# Haloferax volcanii hom2 – homoserine dehydrogenase

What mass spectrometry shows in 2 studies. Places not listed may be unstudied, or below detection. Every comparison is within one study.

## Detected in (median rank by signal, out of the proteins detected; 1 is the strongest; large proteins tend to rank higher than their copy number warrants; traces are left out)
- cultured cells	no. 920 of 2200 (1 study)

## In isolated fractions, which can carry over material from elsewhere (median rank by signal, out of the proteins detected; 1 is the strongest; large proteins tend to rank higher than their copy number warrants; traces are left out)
- cultured cells, soluble fraction	no. 350 of 2200 (1 study)
- cultured cells, membranes	no. 620 of 2200 (1 study)